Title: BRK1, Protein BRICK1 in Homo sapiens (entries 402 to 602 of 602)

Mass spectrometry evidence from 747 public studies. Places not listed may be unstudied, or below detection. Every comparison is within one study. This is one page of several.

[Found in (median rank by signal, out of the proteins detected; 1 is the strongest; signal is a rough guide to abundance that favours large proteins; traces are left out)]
  WaGa cells (Homo sapiens with Merkel cell polyomavirus) | rank 2700 of 4200 (1 study)
  urothelial cells | rank 3600 of 7500 (1 study)
  Calu-3 cells (Homo sapiens with Severe acute respiratory syndrome coronavirus 2) | rank 3600 of 7400 (1 study)
  MIA PaCa-2 cells | rank 3200 of 6100 (5 studies, 2500 to 4800)
  proximal tubular epithelial cells | rank 3300 of 6400 (1 study)
  granulosa cells | rank 3000 of 5200 (2 studies, 2800 to 3200)
  cultured breast cell line | rank 3500 of 6900 (1 study)
  AMO-1 cells | rank 3000 of 5300 (1 study)
  urothelial cells (Homo sapiens with BK polyomavirus) | rank 3600 of 7500 (1 study)
  gastric cancer cell lines | rank 3600 of 7500 (1 study)
  HFFF-TERT fibroblasts (Homo sapiens with Vaccinia virus) | rank 3500 of 6900 (2 studies, 2700 to 4300)
  OV231 cells | rank 3600 of 7200 (1 study)
  SK-MEL-239 cells | rank 2900 of 4700 (1 study)
  HSMM-C3 cells | rank 2700 of 4100 (1 study)
  Hep3B2.1-7 cells | rank 3400 of 6600 (1 study)
  HT-29 cells | rank 4000 of 9100 (3 studies, 1400 to 4900)
  ML-2 cells | rank 3200 of 5800 (1 study)
  iPSC-derived retinal pigment epithelium | rank 3700 of 7600 (1 study)
  adrenal gland | rank 3500 of 6900 (2 studies, 3100 to 3900)
  HFFF-TERT fibroblasts | rank 3500 of 6900 (2 studies, 2700 to 4400)
  IGROV1 cells | rank 3100 of 5200 (1 study)
  SUM159PT cells | rank 3200 of 5600 (4 studies, 2000 to 3800)
  aortic valve | rank 2600 of 3800 (1 study)
  liver | rank 3000 of 4800 (6 studies, 2400 to 4600)
  kidney tubules | rank 3000 of 5000 (1 study)
  Caco-2 cells | rank 3200 of 5500 (2 studies, 2600 to 3800)
  ARPE-19 cells | rank 3900 of 8300 (1 study)
  interventricular septum | rank 3200 of 5400 (1 study)
  skull bone marrow | rank 2900 of 4300 (1 study)
  H4 cells | rank 3100 of 5100 (1 study)
  A375R cells | rank 3300 of 5600 (1 study)
  foreskin fibroblasts | rank 3100 of 4900 (2 studies, 1500 to 4700)
  SNU-423 cells | rank 3600 of 6600 (1 study)
  AML cells | rank 3400 of 6000 (3 studies, 3000 to 3500)
  A549-hACE2 cells | rank 3600 of 6700 (1 study)
  143B cells | rank 3000 of 4500 (1 study)
  Capan-2 cells | rank 3100 of 4900 (1 study)
  skin-derived mast cells | rank 2800 of 4100 (1 study)
  PL-21 cells | rank 3400 of 5700 (1 study)
  BT-549 cells | rank 3700 of 7000 (1 study)
  anterior lens capsule | rank 3300 of 5500 (1 study)
  ovarian clear cell carcinoma cells | rank 3500 of 6100 (1 study)
  NB4 cells | rank 3500 of 6000 (1 study)
  kidney tubulointerstitium | rank 3700 of 6800 (1 study)
  THP-1 cells (Homo sapiens with Semliki Forest virus) | rank 3200 of 4900 (1 study)
  DKFZ-BT40 cells | rank 3400 of 5600 (1 study)
  entorhinal cortex | rank 3200 of 4800 (1 study)
  peripheral blood leukemia cells | rank 3400 of 5600 (3 studies, 3300 to 3400)
  stem cell-derived cerebral organoids | rank 3400 of 5600 (1 study)
  peripheral blood AML blasts | rank 3400 of 5500 (1 study)
  OVSAHO cells | rank 3200 of 5000 (1 study)
  Panc 10.05 cells | rank 3400 of 5500 (1 study)
  pancreas | rank 3600 of 6200 (3 studies, 1700 to 4000)
  renal proximal tubular epithelial cells (Homo sapiens with BK polyomavirus) | rank 4000 of 7500 (1 study)
  A549-hACE2 cells (Homo sapiens with Severe acute respiratory syndrome coronavirus 2) | rank 3800 of 6700 (1 study)
  osteoblasts | rank 3900 of 7100 (1 study)
  renal proximal tubular epithelial cells | rank 4000 of 7500 (1 study)
  hepatic stellate cells | rank 3800 of 6400 (1 study)
  testis | rank 3600 of 5700 (1 study)
  AML blasts | rank 3400 of 5000 (1 study)
  liver sinusoidal endothelial cells | rank 3900 of 6800 (1 study)
  RCC4 cells | rank 3800 of 6300 (1 study)
  bone marrow mesenchymal stem cells | rank 4000 of 7100 (1 study)
  RC-K8 cells | rank 4400 of 7800 (1 study)
  placenta barrier model | rank 4100 of 7000 (1 study)
  articular chondrocytes | rank 4200 of 7200 (1 study)
  prostate cancer organoids | rank 4200 of 7100 (1 study)
  LS1034 cells | rank 4400 of 7900 (1 study)
  giant cell tumor of bone cells | rank 4200 of 7000 (1 study)
  kidney cortex | rank 3900 of 6200 (1 study)
  SK-N-BE(2) cells (Homo sapiens with Human alphaherpesvirus 3) | rank 3800 of 5600 (1 study)
  cultured cancer cells | rank 4600 of 8300 (1 study)
  pancreatic islets | rank 4200 of 6900 (1 study)
  fibroblasts (Homo sapiens with human cytomegalovirus) | rank 4100 of 6600 (1 study)
  liver spheroids | rank 3900 of 5900 (1 study)
  Hs 578T cells | rank 3800 of 5600 (2 studies, 3800 to 3900)
  osteosarcoma cells | rank 4300 of 7100 (1 study)
  SW1463 cells | rank 4800 of 8600 (1 study)
  DKFZ-BT66 cells | rank 3900 of 5700 (1 study)
  melanoma | rank 4500 of 7300 (3 studies, 2000 to 5100)
  cervical squamous cell carcinoma cells | rank 4200 of 6300 (1 study)
  choroid plexus organoids | rank 4200 of 6300 (1 study)
  JHOC-5 cells | rank 4400 of 6900 (2 studies, 2900 to 5800)
  lentoid bodies | rank 4900 of 8700 (1 study)
  HFFF-TERT fibroblasts (Homo sapiens with Human betaherpesvirus 5) | rank 4400 of 7000 (2 studies, 4100 to 4800)
  OECM-1 cells | rank 4300 of 6700 (1 study)
  TEX cells | rank 4400 of 6800 (1 study)
  retinal pigment epithelium | rank 4500 of 7100 (1 study)
  OPM-2 cells | rank 4900 of 8100 (1 study)
  THP-1 macrophages (Homo sapiens with Vaccinia virus) | rank 4800 of 7200 (1 study)
  mesangial cells | rank 4700 of 6800 (1 study)

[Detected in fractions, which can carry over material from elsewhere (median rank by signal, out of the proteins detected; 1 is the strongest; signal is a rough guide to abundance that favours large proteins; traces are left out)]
  C91/PL cells, virions (Homo sapiens with Human T-lymphotropic virus 1) | rank 210 of 2100 (1 study)
  iPSC-derived motor neurons, synaptosomes | rank 280 of 3300 (1 study)
  hippocampus, RIPA buffer extract | rank 530 of 4200 (1 study)
  iPSC-derived astrocytes, extracellular vesicles | rank 520 of 3600 (1 study)
  HL-60 cells, nucleus | rank 390 of 1900 (1 study)
  ascites, extracellular vesicles | rank 500 of 2900 (1 study)
  seminal plasma, extracellular vesicles | rank 450 of 2200 (1 study)
  iPSC-derived astrocytes, extracellular vesicles (Homo sapiens with JC polyomavirus) | rank 630 of 3600 (1 study)
  LAPC-4 cells, extracellular vesicles | rank 790 of 5600 (1 study)
  white matter, extracellular vesicles | rank 670 of 3500 (1 study)
  neuroblastoma xenograft, plasma membrane | rank 760 of 4400 (1 study)
  NB-EBC1 cells, plasma membrane | rank 820 of 5000 (1 study)
  ARPE-19 cells, extracellular vesicles | rank 510 of 1700 (1 study)
  amniotic fluid, extracellular vesicles | rank 560 of 1900 (1 study)
  retina, RIPA buffer extract | rank 890 of 4600 (1 study)
  cerebral cortex, microvessels | rank 1300 of 6100 (1 study)
  Jurkat cells, extracellular vesicles | rank 1100 of 4600 (1 study)
  IMR-5 cells, plasma membrane | rank 1200 of 4500 (1 study)
  MDA-MB-231 cells, nucleus | rank 1400 of 4600 (1 study)
  iPSC-derived cardiac fibroblast matrix, decellularized extracellular matrix | rank 1700 of 5700 (1 study)

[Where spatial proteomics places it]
  cytosol | U2OS cells, NCI-H1568 cells, NCI-H1975 cells, NCI-H2009 cells, NCI-H727 cells, HFFF2 cells, SGBS adipocytes, SGBS preadipocytes
  cytoplasm | MRC-5 cells, fibroblasts

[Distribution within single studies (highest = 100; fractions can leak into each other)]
  foreskin fibroblasts 100, embryonic stem cells 67, embryoid bodies 51
  RS4;11 cells 100, SKM-1 cells 95, SD-1 cells 77, ME-1 cells 76, down to HL-60 cells 21
  stromal vascular fraction 100, white adipose tissue 52, adipocytes 14
  HLE cells 100, SNU-387 cells 66, Huh7 cells 60, PH5CH hepatocytes 51, down to HuH-6 cells 20
  SW1990 cells 100, AsPC-1 cells 59, HPAC cells 50, PANC-1 cells 41, down to MIA PaCa-2 cells 30
  HLE cells 100, SNU-387 cells 66, Huh7 cells 60, PH5CH cells 50, down to Huh-6 cells 20
  fractions of MDA-MB-231 cells: large extracellular vesicles 100, motile vesicles 76, blebbisomes 72, small extracellular vesicles 47

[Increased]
  3D culture vs 2D adherent culture, control shGFP cells, in human A673 Ewing sarcoma cells: 1.4× (n=3)
  day 43 vs day 0 of differentiation, in human cerebral organoids derived from stem cells: 1.4× (n=4)
  day 70 vs day 0 of differentiation, in human cerebral organoids derived from stem cells: 1.6× (n=4)
  day 120 vs day 0 of differentiation, in human cerebral organoids derived from stem cells: 1.8× (n=4)
  doxycycline-induced EWSR1-FLI1 knockdown vs untreated, in human EW-7 Ewing sarcoma cells with doxycycline-inducible EWSR1-FLI1 shRNA: 2.7× (n=3)
  MG132 vs untreated, in Tim8b knockout, in cytosolic fraction of human HEK293 cells: 1.6× (n=3)
  chronic heat stress 39 °C for 4 days vs 37 °C, Hsp90α knockout, in human HEK293T cells: 1.5× (n=3)
  MLN4924 vs DMSO in complete medium, in human HEK293T cells: 3.3× (n=4)
  MLN4924 vs DMSO in cysteine-free medium, in human HEK293T cells: 4× (n=4)
  HNF4A DNA-binding domain deletion vs wild type, at day 16, in immature hepatocytes (day 16 of differentiation) derived from human embryonic stem cells: 1.5× (n=4)
  Inflachromene (5 days) vs untreated, in proliferative early-passage human IMR90 lung fibroblasts: 1.5× (n=3)
  day 21 vs day 15 of differentiation, in human iPSC-derived NGN2-induced glial-free excitatory neurons (igNeurons) differentiated from iPSCs: 2.5× (n=3)
  day 40 neurons vs undifferentiated iPSCs, in human iPSC-derived NGN2-induced glial-free excitatory neurons (igNeurons) differentiated from iPSCs: 1.9× (n=3)
  day 10 of neuronal differentiation vs undifferentiated iPSCs, in human KOLF2.1J iPSCs differentiated into neurons in culture: 2× (n=5)
  day 14 of neuronal differentiation vs undifferentiated iPSCs, in human KOLF2.1J iPSCs differentiated into neurons in culture: 2.1× (n=5)
  day 21 of neuronal differentiation vs undifferentiated iPSCs, in human KOLF2.1J iPSCs differentiated into neurons in culture: 2.4× (n=5)
  day 28 of neuronal differentiation vs undifferentiated iPSCs, in human KOLF2.1J iPSCs differentiated into neurons in culture: 2.6× (n=5)
  FGF2 (24 h) vs control, in human MCF-7 breast cancer cells: 1.6× (n=3)
  day 21 neural stem cells vs day 0 iPSCs, in 3D neural stem cell spheroids derived from human SBAD2 iPSCs by neural induction vs human SBAD2 induced pluripotent stem cells: 1.5× (n=5)
  3 nM carfilzomib (16 h) vs DMSO, in human OPM2 multiple myeloma cells: 1.4× (n=3)
  STAU1 knockdown vs control, in human RD embryonal rhabdomyosarcoma cells: 1.8× (n=3)
  day 8 vs day 0 of neuronal induction, 2D culture, in human ReNcell neural stem cells differentiated into neurons: 1.5× (n=2)
  day 18 vs day 0 of neuronal induction, 2D culture, in human ReNcell neural stem cells differentiated into neurons: 1.4× (n=2)
  PMA-differentiated M0 macrophages vs undifferentiated THP-1 monocytes, in PMA-differentiated human THP-1 macrophages vs human THP-1 cells: 2.7× (n=3)
  2% DMSO vs N2B27 medium without DMSO, in human naive pluripotent stem cells differentiated in 2D culture toward trophectoderm: 1.5×

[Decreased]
  riboflavin-deficient vs 1 µM riboflavin medium, 144 h, in human A375 melanoma cells: 1.7× (n=5)
  CR-1-31-B (10 nM, 36 h) vs DMSO, in human A375 melanoma cells: 1.6× (n=4)
  adrenocortical tumour vs normal adrenal tissue, in adrenal gland tissue from children: 1.5× (n=32)
  EBV infection (4 days) vs uninfected, in primary B cells isolated from human peripheral blood and cultured: 1.4× (n=3)
  EBV infection (7 days) vs uninfected, in primary B cells isolated from human peripheral blood and cultured: 1.4× (n=3)
  EBV infection (14 days) vs uninfected, in primary B cells isolated from human peripheral blood and cultured: 1.5× (n=3)
  EBV infection (28 days) vs uninfected, in primary B cells isolated from human peripheral blood and cultured: 1.5× (n=3)
  CHIR99021 plus IFN-gamma vs untreated, in concentrated conditioned medium of human bone marrow-derived multipotent stromal cells cultured in serum-free medium: 1.7× (n=4)
  conversion into adipocyte-like cells vs non-converted fibroblasts, in normal human dermal fibroblasts cultured in vitro: 4.4× (n=6)
  embryoid body differentiation vs undifferentiated stem cells, in embryoid bodies differentiated from human HS980 embryonic stem cells vs human HS980 embryonic stem cells: 1.3× (n=3)
  invasive carcinoma vs FOXJ1-negative epithelium, in laser-microdissected epithelial cells from human fallopian tube lesions and high-grade serous carcinoma: 1.5× (n=6)
  cycloheximide (100 µg/ml, 24 h) vs DMSO, in human HEK293 cells: 1.3× (n=3)
  HNF4A SUMO consensus motif mutant (K365R, D367A) vs wild type, at day 9, in hepatic progenitor cells (day 9 of differentiation) derived from human embryonic stem cells: 1.5× (n=4)
  diclofenac vs DMSO vehicle, in human HepG2 hepatoma cells: 1.8× (n=3)
  Torin2 (24 h) vs DMSO, in human HMC3 microglial cells: 1.8× (n=3)
  replicative senescent vs proliferative, both ATP-supplemented, in NP-40-soluble fraction of human IMR90 lung fibroblasts: 1.8× (n=4)
  day 15 vs day 9 of differentiation, in human iPSC-derived NGN2-induced glial-free excitatory neurons (igNeurons) differentiated from iPSCs: 1.7× (n=3)
  JC polyomavirus infection (day 14) vs mock infection, in small extracellular vesicles from the supernatant of human iPSC-derived astrocytes: 1.5× (n=4)
  JC polyomavirus infection (day 21) vs mock infection, in small extracellular vesicles from the supernatant of human iPSC-derived astrocytes: 1.6× (n=4)
  JC polyomavirus infection (day 28) vs mock infection, in small extracellular vesicles from the supernatant of human iPSC-derived astrocytes: 1.8× (n=4)
  TNFα and IL-1β stimulation (14 days) vs unstimulated, in small extracellular vesicles from the supernatant of human iPSC-derived astrocytes: 1.6× (n=5)
  day 7 of differentiation vs day 0 iPSCs, in human Ff-I01 iPSCs differentiated into hepatocyte-like cells in 2D culture: 1.3× (n=3)
  day 11 of differentiation vs day 0 iPSCs, in human Ff-I01 iPSCs differentiated into hepatocyte-like cells in 2D culture: 1.6× (n=3)
  day 13 of differentiation vs day 0 iPSCs, in human Ff-I01 iPSCs differentiated into hepatocyte-like cells in 2D culture: 1.5× (n=3)
  day 17 of differentiation vs day 0 iPSCs, in human Ff-I01 iPSCs differentiated into hepatocyte-like cells in 2D culture: 1.6× (n=2)
  day 21 of differentiation vs day 0 iPSCs, in human Ff-I01 iPSCs differentiated into hepatocyte-like cells in 2D culture: 1.7× (n=3)
  classical Hodgkin lymphoma cells vs germinal centre B cells, in laser-microdissected cells from FFPE lymph node tissue of a patient with composite lymphoma: 2.3× (n=4, technical repeats)
  co-culture with neural progenitor cells vs spheroids alone, in human MCF-7 breast cancer cells FACS-sorted from 3D spheroids: 2.1× (n=4)
  500 nM decitabine vs untreated, in human SKOV3-IP1 ovarian cancer cells: 2.2× (n=3)
  synovial sarcoma vs undifferentiated pleomorphic sarcoma, in formalin-fixed paraffin-embedded soft tissue sarcoma tumours from patients: 2.5× (n=8)
  TA shRNA knockdown vs no knockdown, both with doxycycline for 9 days, in human WaGa Merkel cell carcinoma cells: 1.6× (n=3)

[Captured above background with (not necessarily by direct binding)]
  3xFLAG-AMBRA1 pull-down vs 3xFLAG alone, both with pevonedistat, in anti-FLAG pull-downs from human BT-12 atypical teratoid rhabdoid tumor cells: quantified only in BT12 AMBRA1 inhibitor (n=5)
  modified AMANZI A RNA pull-down vs sense control RNA pull-down, in RNA pull-downs from nuclear extract of human cultured cells: 2.7× (n=3)
  GFP-FIP200 pull-down vs GFP alone, complete medium, in GFP-Trap pull-downs from doxycycline-induced human Flp-In T-REx 293 cells: 4.6× (n=3)
  GFP-FIP200 pull-down vs GFP alone, EBSS starvation for 2 h, in GFP-Trap pull-downs from doxycycline-induced human Flp-In T-REx 293 cells: 11× (n=3)
  EPHB6-BirA*-FLAG pull-down vs YFP-BirA*-FLAG control, in streptavidin pull-downs from human Flp-In T-REx HEK293 cells expressing BirA* fusion proteins, treated with tetracycline and biotin: 6.7× (n=3)
  PSMC2-BirA* pull-down vs BirA* alone, in streptavidin pull-downs from human HEK293T (Flp-In T-REx 293) cells with tetracycline-induced expression of the biotin ligase BirA*, grown with biotin: 3.8× (n=4)
  WSC tandem affinity purification vs control purification, in FLAG-PC tandem affinity purifications from human MCF10A cells expressing FLAG-GFP PPP2R1A: quantified only in WSC purification (n=2)
  5' cap ssRNA vs 5' hydroxyl ssRNA, in nucleic acid affinity pull-downs from lysates of human THP-1 cells: 2.5× (n=3)

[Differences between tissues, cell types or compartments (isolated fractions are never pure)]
  primary adipocytes vs stromal vascular fraction, in Homo sapiens: 5.2× lower (n=7)
  immune-enriched vs tumor-enriched cellular neighborhood, in archival FFPE triple-negative breast cancer tissue, laser-microdissected cellular neighborhoods: 2.3× higher (n=4)
  nucleus vs cytosol, resting cells, in Homo sapiens CD4+ T cells: 3.3× lower (n=3)
  membrane/organelle fraction vs cytosol, resting cells, in Homo sapiens CD4+ T cells: 2.3× lower (n=3)
  cultured fibroblasts vs cultured keratinocytes, in Homo sapiens: 4× higher (n=5)
  foreskin fibroblasts vs HS980 embryonic stem cells, in Homo sapiens: 1.4× higher (n=3)
  HepG2 cells vs PH5CH hepatocytes, in Homo sapiens: 2.1× lower (n=3)
  30,000 g pellet vs 10,000 g pellet, in extracellular vesicles from conditioned medium of human Jurkat cells: 2.8× higher (n=3)
  100,000 g pellet vs 10,000 g pellet, in extracellular vesicles from conditioned medium of human Jurkat cells: 5.8× higher (n=3)
  KURAMOCHI vs OVSAHO cells, in Homo sapiens: 1.5× higher (n=6)
  MoVes vs small EVs, in extracellular vesicles from human MDA-MB-231 breast cancer cells: 1.7× higher (n=3)
  small extracellular vesicles vs cell lysate, in human SW480 colorectal cancer cells: quantified only in SW480 sEV (n=3)
  large extracellular vesicles vs cell lysate, in human SW480 colorectal cancer cells: quantified only in SW480 lEV (n=3)
  small extracellular vesicles vs cell lysate, in human SW620 colorectal cancer cells: quantified only in SW620 sEV (n=3)
  large extracellular vesicles vs cell lysate, in human SW620 colorectal cancer cells: quantified only in SW620 lEV (n=3)
  whole adipose tissue vs stromal vascular fraction, in Homo sapiens: 1.6× lower (n=7)

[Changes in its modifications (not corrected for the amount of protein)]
  K53 acetylation (Q8WUW1): HDAC3 knockout with catalytically inactive HDAC3 vs wild type, in human HAP1 cells: 1.4× lower (n=3)